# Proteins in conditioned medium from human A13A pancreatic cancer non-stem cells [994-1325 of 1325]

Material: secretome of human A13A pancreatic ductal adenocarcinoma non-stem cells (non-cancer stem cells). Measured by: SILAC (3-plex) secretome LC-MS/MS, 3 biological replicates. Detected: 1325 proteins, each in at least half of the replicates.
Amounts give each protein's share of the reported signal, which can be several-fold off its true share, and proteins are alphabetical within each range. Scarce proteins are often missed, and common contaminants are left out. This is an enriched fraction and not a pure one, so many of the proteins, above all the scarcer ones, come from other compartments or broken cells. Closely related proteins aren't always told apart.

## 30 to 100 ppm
gene,description,known location
ADAM10,Disintegrin and metalloproteinase domain-containing protein 10,cell membrane and Golgi
AIFM1,"Apoptosis-inducing factor 1, mitochondrial",mitochondrion and cytoplasm
AIMP1,Aminoacyl tRNA synthase complex-interacting multifunctional protein 1,nucleus and cytoplasm
APRT,Adenine phosphoribosyltransferase,cytoplasm
ATP6AP2,Renin receptor,endoplasmic reticulum and lysosome
BSG,Basigin,melanosome and cell membrane
CCAR2,Cell cycle and apoptosis regulator protein 2,nucleus and cytoplasm
CHLSN,Protein cholesin,secreted
CLDN6,Claudin-6,cell junction and tight junction
CNP,"2',3'-cyclic-nucleotide 3'-phosphodiesterase",membrane and melanosome
COPE,Coatomer subunit epsilon,cytoplasm and Golgi
COPS2,COP9 signalosome complex subunit 2,cytoplasm and nucleus
CYB5R3,NADH-cytochrome b5 reductase 3,endoplasmic reticulum and mitochondrion
DDAH1,"N(G),N(G)-dimethylarginine dimethylaminohydrolase 1",
DDX39A,ATP-dependent RNA helicase DDX39A,nucleus and cytoplasm
F11R,Junctional adhesion molecule A,cell junction and tight junction
FUBP3,Far upstream element-binding protein 3,nucleus
GNPNAT1,Glucosamine 6-phosphate N-acetyltransferase,Golgi and endosome membrane
GRPEL1,"GrpE protein homolog 1, mitochondrial",mitochondrion
HIBCH,"3-hydroxyisobutyryl-CoA hydrolase, mitochondrial",mitochondrion
HNRNPUL2,Heterogeneous nuclear ribonucleoprotein U-like protein 2,nucleus
KCTD12,BTB/POZ domain-containing protein KCTD12,presynaptic cell membrane and postsynaptic cell membrane
KLC1,Kinesin light chain 1,cell projection and growth cone
KRAS,GTPase KRas,cell membrane and endomembrane system
LMAN1,Protein ERGIC-53,endoplasmic reticulum and Golgi
MACF1,"Microtubule-actin cross-linking factor 1, isoforms 1/2/3/4/5",cytoplasm and cytoskeleton
P4HA1,Prolyl 4-hydroxylase subunit alpha-1,endoplasmic reticulum
PPID,Peptidyl-prolyl cis-trans isomerase D,cytoplasm and nucleus
PPP2CA/PPP2CB,Serine/threonine-protein phosphatase 2A catalytic subunit alpha isoform,cytoplasm and nucleus
RAB1B,Ras-related protein Rab-1B,cytoplasm and membrane
RAB8A,Ras-related protein Rab-8A,cell membrane and Golgi
RAD23B,UV excision repair protein RAD23 homolog B,nucleus and cytoplasm
RCN2,Reticulocalbin-2,endoplasmic reticulum
S100P,Protein S100-P,nucleus and cytoplasm
THOP1,Thimet oligopeptidase,cytoplasm
TIA1,Cytotoxic granule associated RNA binding protein TIA1,nucleus and cytoplasm
TIMM44,Mitochondrial import inner membrane translocase subunit TIM44,mitochondrion
VBP1,Prefoldin subunit 3,cytoplasm and nucleus
VPS29,Vacuolar protein sorting-associated protein 29,cytoplasm and membrane

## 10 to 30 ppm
gene,description,known location
ACIN1,Apoptotic chromatin condensation inducer in the nucleus,nucleus and nucleoplasm
ACTR1B,Beta-centractin,cytoplasm and cytoskeleton
ACYP1,Acylphosphatase-1,
ADGRE5,Adhesion G protein-coupled receptor E5,cell membrane and secreted
ADPRS,ADP-ribosylhydrolase ARH3,nucleus and cytoplasm
ADSL,Adenylosuccinate lyase,
AKR1C1,Aldo-keto reductase family 1 member C1,cytoplasm and cytosol
ALDH18A1,Delta-1-pyrroline-5-carboxylate synthase,mitochondrion
ALDH7A1,Alpha-aminoadipic semialdehyde dehydrogenase,cytoplasm and cytosol
AP1G1,AP-1 complex subunit gamma-1,Golgi and cytoplasmic vesicle
AP1M1,AP-1 complex subunit mu-1,Golgi and cytoplasmic vesicle
AP2A1,AP-2 complex subunit alpha-1,cell membrane and membrane
AP2M1,AP-2 complex subunit mu,cell membrane and membrane
APMAP,Adipocyte plasma membrane-associated protein,membrane
ASAH1,Acid ceramidase,lysosome and secreted
ATP5F1D,"ATP synthase F(1) complex subunit delta, mitochondrial",mitochondrion
B4GAT1,"Beta-1,4-glucuronyltransferase 1",Golgi
BANF1,Barrier-to-autointegration factor,nucleus and chromosome
BCAM,Basal cell adhesion molecule,cell membrane
BCAT1,"Branched-chain-amino-acid aminotransferase, cytosolic",cytoplasm
BCHE,Cholinesterase,secreted
C9orf78,Splicing factor C9orf78,nucleus and chromosome
CAPN1,Calpain-1 catalytic subunit,cytoplasm and cell membrane
CARS1,"Cysteine--tRNA ligase, cytoplasmic",cytoplasm
CCAR1,Cell division cycle and apoptosis regulator protein 1,cytoplasm and perinuclear region
CD2AP,CD2-associated protein,cytoplasm and cytoskeleton
CDK1,Cyclin-dependent kinase 1,nucleus and cytoplasm
CLIC4,Chloride intracellular channel protein 4,cytoplasm and cytoskeleton
CLINT1,Clathrin interactor 1,cytoplasm and perinuclear region
CLK3,Dual specificity protein kinase CLK3,nucleus and cytoplasm
CLSTN3,Calsyntenin-3,postsynaptic cell membrane and endoplasmic reticulum
COL18A1,Collagen alpha-1(XVIII) chain,secreted and extracellular space
COLGALT1,Procollagen galactosyltransferase 1,endoplasmic reticulum
COPS5,COP9 signalosome complex subunit 5,cytoplasm and cytosol
COPS6,COP9 signalosome complex subunit 6,nucleus and cytoplasm
COPS8,COP9 signalosome complex subunit 8,cytoplasm and nucleus
CPNE3,Copine-3,nucleus and cytoplasm
CPSF7,Cleavage and polyadenylation specificity factor subunit 7,nucleus and cytoplasm
CREG1,Protein CREG1,secreted
CSNK2A1/CSNK2A3,Casein kinase II subunit alpha,nucleus
CTSL,Procathepsin L,lysosome and apical cell membrane
DAZAP1,DAZ-associated protein 1,cytoplasm and nucleus
DBNL,Drebrin-like protein,cytoplasm and cytoskeleton
DCTD,Deoxycytidylate deaminase,
DCTN1,Dynactin subunit 1,cytoplasm and cytoskeleton
DDX46,Probable ATP-dependent RNA helicase DDX46,nucleus and cajal body
DENR,Density-regulated protein,cytoplasm
DKC1,H/ACA ribonucleoprotein complex subunit DKC1,nucleus and nucleolus
DNAJA1,DnaJ homolog subfamily A member 1,membrane and cytoplasm
DNAJC17,DnaJ homolog subfamily C member 17,cytoplasm and nucleus
DNASE2,Deoxyribonuclease-2-alpha,lysosome
DNPH1,5-hydroxymethyl-dUMP N-hydrolase,cytoplasm and nucleus
DRAP1,Dr1-associated corepressor,nucleus
DYNC1I2,Cytoplasmic dynein 1 intermediate chain 2,cytoplasm and cytoskeleton
ECH1,"Delta(3,5)-Delta(2,4)-dienoyl-CoA isomerase, mitochondrial",mitochondrion and peroxisome
EEF1E1,Eukaryotic translation elongation factor 1 epsilon-1,cytoplasm and cytosol
EIF2AK2,"Interferon-induced, double-stranded RNA-activated protein kinase",cytoplasm and nucleus
EPB41,Protein 4.1,cytoplasm and cytoskeleton
ERP44,Endoplasmic reticulum resident protein 44,endoplasmic reticulum
ESYT1,Extended synaptotagmin-1,endoplasmic reticulum and cell membrane
FSTL5,Follistatin-related protein 5,secreted
FTO,Alpha-ketoglutarate-dependent dioxygenase FTO,nucleus and cytoplasm
FUCA1,Tissue alpha-L-fucosidase,lysosome
G6PD,Glucose-6-phosphate 1-dehydrogenase,cytoplasm and cytosol
GALNT3,Polypeptide N-acetylgalactosaminyltransferase 3,Golgi
GGCT,Gamma-glutamylcyclotransferase,
GMFB,Glia maturation factor beta,
GNAI1,Guanine nucleotide-binding protein G(i) subunit alpha-1,nucleus and cytoplasm
GNAI3,Guanine nucleotide-binding protein G(i) subunit alpha-3,cytoplasm and cell membrane
GNAO1,Guanine nucleotide-binding protein G(o) subunit alpha,cell membrane and membrane
GOLPH3/GOLPH3L,Golgi phosphoprotein 3,Golgi and mitochondrion
GPD2,"Glycerol-3-phosphate dehydrogenase, mitochondrial",mitochondrion
HDAC2,Histone deacetylase 2,nucleus and cytoplasm
HEBP2,Heme-binding protein 2,cytoplasm and mitochondrion
HEXIM1,Protein HEXIM1,nucleus and cytoplasm
HLA-B,"HLA class I histocompatibility antigen, B alpha chain",cell membrane and endoplasmic reticulum
HMOX2,Heme oxygenase 2,microsome membrane and endoplasmic reticulum
HPCAL1/HPCA/NCALD,Hippocalcin-like protein 1,membrane
HPRT1,Hypoxanthine-guanine phosphoribosyltransferase,cytoplasm
HSD17B12,Very-long-chain 3-oxoacyl-CoA reductase,endoplasmic reticulum
HSD17B4,Peroxisomal multifunctional enzyme type 2,peroxisome
HSPA2,Heat shock-related 70 kDa protein 2,cytoplasm and cytoskeleton
HSPA4L,Heat shock 70 kDa protein 4L,cytoplasm and nucleus
IARS2,"Isoleucine--tRNA ligase, mitochondrial",mitochondrion
IGF2BP3,Insulin-like growth factor 2 mRNA-binding protein 3,nucleus and cytoplasm
IGFBP3,Insulin-like growth factor-binding protein 3,secreted and nucleus
IGFBP5,Insulin-like growth factor-binding protein 5,secreted and cytoplasm
IGSF10,Immunoglobulin superfamily member 10,secreted
ISOC1,Isochorismatase domain-containing protein 1,
ITPR3,"Inositol 1,4,5-trisphosphate-gated calcium channel ITPR3",endoplasmic reticulum and cytoplasmic vesicle
JAG1,Protein jagged-1,membrane and cell membrane
KIF1A,Kinesin-like protein KIF1A,cytoplasm and cytoskeleton
KPNA2,Importin subunit alpha-1,cytoplasm and nucleus
LANCL1,Glutathione S-transferase LANCL1,cytoplasm and cell membrane
LGALS3,Galectin-3,cytoplasm and nucleus
LONP1,"Lon protease homolog, mitochondrial",mitochondrion
LRRC47,Leucine-rich repeat-containing protein 47,
LTBP1,Latent-transforming growth factor beta-binding protein 1,secreted and extracellular space
LUC7L3,Luc7-like protein 3,nucleus
MACC1,Metastasis-associated in colon cancer protein 1,cytoplasm and nucleus
MAN1B1,"Endoplasmic reticulum mannosyl-oligosaccharide 1,2-alpha-mannosidase",endoplasmic reticulum
MAPRE2,Microtubule-associated protein RP/EB family member 2,cytoplasm and cytoskeleton
MCM4,DNA replication licensing factor MCM4,nucleus and chromosome
METAP2,Methionine aminopeptidase 2,cytoplasm
MINPP1,Multiple inositol polyphosphate phosphatase 1,endoplasmic reticulum and secreted
MPST,3-mercaptopyruvate sulfurtransferase,cytoplasm and mitochondrion
MYBBP1A,Myb-binding protein 1A,cytoplasm and nucleus
MYEF2,Myelin expression factor 2,nucleus
MYLK,"Myosin light chain kinase, smooth muscle",cytoplasm and cell projection
NAA15,"N-alpha-acetyltransferase 15, NatA auxiliary subunit",cytoplasm and nucleus
NAMPT,Nicotinamide phosphoribosyltransferase,nucleus and cytoplasm
NEDD8,Ubiquitin-like protein NEDD8,nucleus
NOP56,Nucleolar protein 56,nucleus and nucleolus
NUDCD1,NudC domain-containing protein 1,cytoplasm and nucleus
OCIAD2,OCIA domain-containing protein 2,endosome and mitochondrion
OXSR1,Serine/threonine-protein kinase OSR1,cytoplasm
PAFAH1B1,Platelet-activating factor acetylhydrolase IB subunit beta,cytoplasm and cytoskeleton
PDIA2,Protein disulfide-isomerase A2,endoplasmic reticulum
PDXDC1,Pyridoxal-dependent decarboxylase domain-containing protein 1,
PFKL,"ATP-dependent 6-phosphofructokinase, liver type",cytoplasm
PGLS,6-phosphogluconolactonase,cytoplasm
PHB1,Prohibitin 1,mitochondrion and nucleus
PICALM,Phosphatidylinositol-binding clathrin assembly protein,cell membrane and membrane
PKP3,Plakophilin-3,nucleus and cell junction
PLAU,Urokinase-type plasminogen activator,secreted
PLOD2,"Procollagen-lysine,2-oxoglutarate 5-dioxygenase 2",rough endoplasmic reticulum membrane
POFUT1,GDP-fucose protein O-fucosyltransferase 1,endoplasmic reticulum
PPA2,"Inorganic pyrophosphatase 2, mitochondrial",mitochondrion
PPME1,Protein phosphatase methylesterase 1,
PPP1R12A,Protein phosphatase 1 regulatory subunit 12A,cytoplasm and cytoskeleton
PPP1R7,Protein phosphatase 1 regulatory subunit 7,nucleus
PPP2R2A,Serine/threonine-protein phosphatase 2A 55 kDa regulatory subunit B alpha isoform,
PRKRA,Interferon-inducible double-stranded RNA-dependent protein kinase activator A,cytoplasm and perinuclear region
PRP4K,Serine/threonine-protein kinase PRP4 homolog,nucleus and chromosome
PRPF40A,Pre-mRNA-processing factor 40 homolog A,nucleus
PSIP1,PC4 and SFRS1-interacting protein,nucleus
PSMD6,26S proteasome non-ATPase regulatory subunit 6,
PSMG1,Proteasome assembly chaperone 1,cytoplasm and endoplasmic reticulum
PTPN11,Tyrosine-protein phosphatase non-receptor type 11,cytoplasm and nucleus
PUS1,Pseudouridylate synthase 1 homolog,mitochondrion and nucleus
PYGL,"Glycogen phosphorylase, liver form",cytoplasm and cytosol
RACGAP1,Rac GTPase-activating protein 1,nucleus and cytoplasm
RALA/RALB,Ras-related protein Ral-A,cell membrane and cleavage furrow
RALY,RNA-binding protein Raly,nucleus
RANBP3,Ran-binding protein 3,cytoplasm and nucleus
RBM12,RNA-binding protein 12,nucleus
REEP5,Receptor expression-enhancing protein 5,endoplasmic reticulum and sarcoplasmic reticulum membrane
RNASE4,Ribonuclease 4,secreted
RNPS1,RNA-binding protein with serine-rich domain 1,nucleus and cytoplasm
RPN2,Dolichyl-diphosphooligosaccharide--protein glycosyltransferase subunit 2,endoplasmic reticulum
RPRD1B,Regulation of nuclear pre-mRNA domain-containing protein 1B,nucleus
RPS6KA3/RPS6KA2/RPS6KA1,Ribosomal protein S6 kinase alpha-3,nucleus and cytoplasm
S100A16,Protein S100-A16,nucleus and nucleolus
SAFB2,Scaffold attachment factor B2,cytoplasm and nucleus
SBDS,Ribosome maturation protein SBDS,cytoplasm and nucleus
SDHA,"Succinate dehydrogenase [ubiquinone] flavoprotein subunit, mitochondrial",mitochondrion
SEC24C,Protein transport protein Sec24C,cytoplasmic vesicle and copii-coated vesicle membrane
SGTA,Small glutamine-rich tetratricopeptide repeat-containing protein alpha,cytoplasm and nucleus
SH3GL1/SH3GL2,Endophilin-A2,cytoplasm and early endosome membrane
SH3GLB1,Endophilin-B1,cytoplasm and Golgi
SLC25A6,ADP/ATP translocase 3,mitochondrion and membrane
SLC2A1,"Solute carrier family 2, facilitated glucose transporter member 1",cell membrane and melanosome
SMS,Spermine synthase,
SNRPA1,U2 small nuclear ribonucleoprotein A',nucleus
SNW1,SNW domain-containing protein 1,nucleus
SNX2,Sorting nexin-2,early endosome membrane and cell projection
SPAG7,Sperm-associated antigen 7,nucleus
SRP72,Signal recognition particle subunit SRP72,cytoplasm and endoplasmic reticulum
SRRM1,Serine/arginine repetitive matrix protein 1,nucleus
SSR1,Translocon-associated protein subunit alpha,endoplasmic reticulum
STK24,Serine/threonine-protein kinase 24,cytoplasm and nucleus
TECR,Very-long-chain enoyl-CoA reductase,endoplasmic reticulum
TIPRL,TIP41-like protein,cytoplasm
TMED10,Transmembrane emp24 domain-containing protein 10,endoplasmic reticulum and Golgi
TMED2,Transmembrane emp24 domain-containing protein 2,cytoplasmic vesicle membrane and cytoplasmic vesicle
TMED9,Transmembrane emp24 domain-containing protein 9,endoplasmic reticulum and Golgi
TOR1B,Torsin-1B,endoplasmic reticulum and nucleus
TPR,Nucleoprotein TPR,nucleus and nuclear pore complex
TRIM25,E3 ubiquitin/ISG15 ligase TRIM25,cytoplasm and stress granule
TWF1,Twinfilin-1,cytoplasm and cytoskeleton
TWF2,Twinfilin-2,cytoplasm and cytoskeleton
TXNDC12,Thioredoxin domain-containing protein 12,endoplasmic reticulum
UAP1,UDP-N-acetylhexosamine pyrophosphorylase,cytoplasm and cytosol
UBA6,Ubiquitin-like modifier-activating enzyme 6,
USP39,Ubiquitin carboxyl-terminal hydrolase 39,nucleus
USP7,Ubiquitin carboxyl-terminal hydrolase 7,nucleus and cytoplasm
VAPB,Vesicle-associated membrane protein-associated protein B/C,endoplasmic reticulum
VDAC1,Non-selective voltage-gated ion channel VDAC1,mitochondrion and cell membrane
VEGFA,Vascular endothelial growth factor A,
VPS4B/VPS4A,Vacuolar protein sorting-associated protein 4B,late endosome membrane
WTAP,Pre-mRNA-splicing regulator WTAP,nucleus and nucleoplasm
XPO7,Exportin-7,cytoplasm and nucleus
YTHDF1/YTHDF3/YTHDF2,YTH domain-containing family protein 1,cytoplasm and p-body
ZC3H15,Zinc finger CCCH domain-containing protein 15,cytoplasm and nucleus
ZC3HAV1,Zinc finger CCCH-type antiviral protein 1,cytoplasm and nucleus

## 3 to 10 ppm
gene name,protein,known location
ACAA2,"3-ketoacyl-CoA thiolase, mitochondrial",mitochondrion
ACAT1,"Acetyl-CoA acetyltransferase, mitochondrial",mitochondrion
ACBD3,Golgi resident protein GCP60,Golgi and mitochondrion
ADAR,Double-stranded RNA-specific adenosine deaminase,cytoplasm and nucleus
ADRM1,Proteasomal ubiquitin receptor ADRM1,cytoplasm and nucleus
AKAP8,A-kinase anchor protein 8,nucleus and nucleolus
AP3B1,AP-3 complex subunit beta-1,cytoplasmic vesicle and clathrin-coated vesicle membrane
ARHGEF1,Rho guanine nucleotide exchange factor 1,cytoplasm and membrane
ATG9A,Autophagy-related protein 9A,preautophagosomal structure membrane and cytoplasmic vesicle
ATP5F1C,"ATP synthase F(1) complex subunit gamma, mitochondrial",mitochondrion
ATP6V1H,V-type proton ATPase subunit H,cytoplasmic vesicle and clathrin-coated vesicle membrane
ATXN10,Ataxin-10,cytoplasm and perinuclear region
BGN,Biglycan,secreted and extracellular space
BYSL,Bystin,cytoplasm and nucleus
CAMK2D,Calcium/calmodulin-dependent protein kinase type II subunit delta,cell membrane and sarcolemma
CNOT1,CCR4-NOT transcription complex subunit 1,cytoplasm and p-body
COPS3,COP9 signalosome complex subunit 3,cytoplasm and nucleus
COPZ1,Coatomer subunit zeta-1,cytoplasm and Golgi
COTL1,Coactosin-like protein,cytoplasm and cytoskeleton
CPNE1,Copine-1,nucleus and cytoplasm
CRK,Adapter molecule crk,cytoplasm and cell membrane
CSNK1A1,Casein kinase I isoform alpha,cytoplasm and cytoskeleton
CSTF2T,Cleavage stimulation factor subunit 2 tau variant,nucleus
CYFIP1,Cytoplasmic FMR1-interacting protein 1,cytoplasm and perinuclear region
DDRGK1,DDRGK domain-containing protein 1,endoplasmic reticulum
DHRS7,Dehydrogenase/reductase SDR family member 7,endoplasmic reticulum
DNMT1,DNA (cytosine-5)-methyltransferase 1,nucleus
ECPAS,Proteasome adapter and scaffold protein ECM29,endoplasmic reticulum and endosome
EDC4,Enhancer of mRNA-decapping protein 4,cytoplasm and p-body
EFTUD2,116 kDa U5 small nuclear ribonucleoprotein component,nucleus
EHD4,EH domain-containing protein 4,early endosome membrane and recycling endosome membrane
EML2,Echinoderm microtubule-associated protein-like 2,cytoplasm and cytoskeleton
EPS8,Epidermal growth factor receptor kinase substrate 8,cytoplasm and cell cortex
ESRP1,Epithelial splicing regulatory protein 1,nucleus
GALNS,N-acetylgalactosamine-6-sulfatase,lysosome
GNL3,Guanine nucleotide-binding protein-like 3,nucleus and nucleolus
IDE,Insulin-degrading enzyme,cytoplasm and cytosol
IPO4,Importin-4,cytoplasm and nucleus
IRF2BP2,Interferon regulatory factor 2-binding protein 2,cytoplasm and nucleus
ISG20,Interferon-stimulated gene 20 kDa protein,nucleus and nucleolus
IST1,IST1 homolog,cytoplasmic vesicle and cytoplasm
ITM2B,Integral membrane protein 2B,Golgi and cell membrane
KIF13B,Kinesin-like protein KIF13B,cytoplasm and cytoskeleton
KPNA3,Importin subunit alpha-4,cytoplasm and nucleus
LOXL2,Lysyl oxidase homolog 2,secreted and extracellular space
LPCAT1,Lysophosphatidylcholine acyltransferase 1,endoplasmic reticulum and Golgi
LYN,Tyrosine-protein kinase Lyn,cell membrane and nucleus
MARCKSL1,MARCKS-related protein,cytoplasm and cytoskeleton
MBD3,Methyl-CpG-binding domain protein 3,nucleus and chromosome
MGST3,"Glutathione S-transferase 3, mitochondrial",mitochondrion
MOGS,Mannosyl-oligosaccharide glucosidase,endoplasmic reticulum
MSH2,DNA mismatch repair protein Msh2,nucleus and chromosome
MX1,Interferon-induced GTP-binding protein Mx1,cytoplasm and endoplasmic reticulum
NCAPD2,Condensin complex subunit 1,nucleus and cytoplasm
NCKAP1,Nck-associated protein 1,cell membrane and cell projection
NHERF1,Na(+)/H(+) exchange regulatory cofactor NHE-RF1,cytoplasm and apical cell membrane
NIF3L1,NIF3-like protein 1,cytoplasm and nucleus
NT5DC1,5'-nucleotidase domain-containing protein 1,
NUP205,Nuclear pore complex protein Nup205,nucleus and nuclear pore complex
NUP62,Nuclear pore glycoprotein p62,nucleus and nuclear pore complex
OGDH,2-oxoglutarate dehydrogenase complex component E1,mitochondrion and nucleus
P4HA2,Prolyl 4-hydroxylase subunit alpha-2,endoplasmic reticulum
PIP4K2C,Phosphatidylinositol 5-phosphate 4-kinase type-2 gamma,endoplasmic reticulum and cytoplasm
PLSCR1,Phospholipid scramblase 1,cell membrane and nucleus
PPP4R3A,Serine/threonine-protein phosphatase 4 regulatory subunit 3A,cytoplasm and cytoskeleton
PPP6R3,Serine/threonine-protein phosphatase 6 regulatory subunit 3,cytoplasm and nucleus
PRPF31,U4/U6 small nuclear ribonucleoprotein Prp31,nucleus and cajal body
PRPF4,U4/U6 small nuclear ribonucleoprotein Prp4,nucleus
PRXL2A,Peroxiredoxin-like 2A,cytoplasm and secreted
RABGGTB,Geranylgeranyl transferase type-2 subunit beta,
RFC5,Replication factor C subunit 5,nucleus
RRM1,Ribonucleoside-diphosphate reductase large subunit,cytoplasm
SCRIB,Protein scribble homolog,cell membrane and cell junction
SLC29A1,Equilibrative nucleoside transporter 1,basolateral cell membrane and apical cell membrane
SMARCA5,SWI/SNF-related matrix-associated actin-dependent regulator of chromatin subfamily A member 5,nucleus and chromosome
SMC1A,Structural maintenance of chromosomes protein 1A,nucleus and chromosome
SRP54,Signal recognition particle subunit SRP54,nucleus and cytoplasm
STAU1,Double-stranded RNA-binding protein Staufen homolog 1,cytoplasm and rough endoplasmic reticulum
STK26/STK25,Serine/threonine-protein kinase 26,cytoplasm and Golgi
TBCE,Tubulin-specific chaperone E,cytoplasm and cytoskeleton
THOC2,THO complex subunit 2,nucleus and cytoplasm
TIMM50,Mitochondrial import inner membrane translocase subunit TIM50,mitochondrion and nucleus
TM9SF4,Transmembrane 9 superfamily member 4,membrane and Golgi
TNPO2,Transportin-2,cytoplasm and nucleus
TOM1L2,TOM1-like protein 2,
TSG101,Tumor susceptibility gene 101 protein,cytoplasm and early endosome membrane
UBAP2L,Ubiquitin-associated protein 2-like,nucleus and chromosome
UBR4,E3 ubiquitin-protein ligase UBR4,cytoplasm and cytoskeleton
UROD,Uroporphyrinogen decarboxylase,cytoplasm and cytosol
VRK1,Serine/threonine-protein kinase VRK1,nucleus and cytoplasm
ZYX,Zyxin,cytoplasm and cytoskeleton

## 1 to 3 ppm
gene,protein,known location
AKAP12,A-kinase anchor protein 12,cytoplasm and cell cortex
CEP170,Centrosomal protein of 170 kDa,cytoplasm and cytoskeleton
GTF2F1,General transcription factor IIF subunit 1,nucleus
HSPA13,Heat shock 70 kDa protein 13,microsome and endoplasmic reticulum
INTS3,Integrator complex subunit 3,nucleus and cytoplasm
RTN3,Reticulon-3,endoplasmic reticulum and Golgi
SCARB2,Lysosome membrane protein 2,lysosome